## ZNF697 Zinc finger protein 697, Homo sapiens

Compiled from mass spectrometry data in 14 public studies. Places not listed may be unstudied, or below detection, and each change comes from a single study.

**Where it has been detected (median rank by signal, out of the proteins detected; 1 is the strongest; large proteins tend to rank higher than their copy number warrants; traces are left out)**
2-cell embryo — no. 2700 of 6100 (1 study)
HCT116 cells — no. 4300 of 11000 (1 study)
LS180 cells — no. 4300 of 11000 (1 study)
germinal vesicle oocytes — no. 3300 of 6000 (1 study)
MD55A3 cells — no. 4800 of 7700 (1 study)
SK-MEL-28 cells — no. 5800 of 11000 (1 study)
SK-MEL-2 cells — no. 5100 of 8000 (1 study)
WM239A cells — no. 5000 of 7200 (1 study)

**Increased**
cultured human cells (FamC set) | Torin plus ATR inhibitor vs Torin alone | 1.5× (n=4)
human DLD-1 colorectal cancer cells | WEHI-092 (10 µM, 6 h) vs DMSO | quantified only in WEHI-092 6 h (n=5)
human DLD-1 colorectal adenocarcinoma cells | WEHI-092 (6 h) vs DMSO | quantified only in WEHI-092 6 h (n=5)
human HEK293T cells | MG132 vs DMSO in complete medium | 2.6× (n=4)
human HT-1080 fibrosarcoma cells | elesclomol with CuCl2 vs vehicle (DMSO) | 2.5× (n=3)
human IMR90 lung fibroblasts | 8 uM Bortezomib (4 h) vs untreated, proliferative cells | 1.6× (n=4)
human IMR90 lung fibroblasts | 8 uM Bortezomib (4 h) vs untreated, senescent cells | 2.3× (n=4)
human KOLF2.1J iPSCs differentiated into neurons in culture | day 7 of neuronal differentiation vs undifferentiated iPSCs | 2.1× (n=5)
human KOLF2.1J iPSCs differentiated into neurons in culture | day 10 of neuronal differentiation vs undifferentiated iPSCs | 2.3× (n=5)
human KOLF2.1J iPSCs differentiated into neurons in culture | day 14 of neuronal differentiation vs undifferentiated iPSCs | 1.9× (n=5)
human KOLF2.1J iPSCs differentiated into neurons in culture | day 21 of neuronal differentiation vs undifferentiated iPSCs | 1.8× (n=5)
early-stage non-small cell lung cancer tumours | large cell neuroendocrine carcinoma vs adenocarcinoma | 3.5× (n=10)

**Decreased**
human IMR90 lung fibroblasts | replicative senescence vs proliferative | 1.7× (n=4)
human H9 embryonic stem cell-derived induced neurons at day 12 of differentiation | FAM134C-GFP rescue vs double knockout without rescue | 1.3× (n=3)
human naive pluripotent stem cells differentiated in 2D culture toward trophectoderm | 2% DMSO vs N2B27 medium without DMSO | 2.8×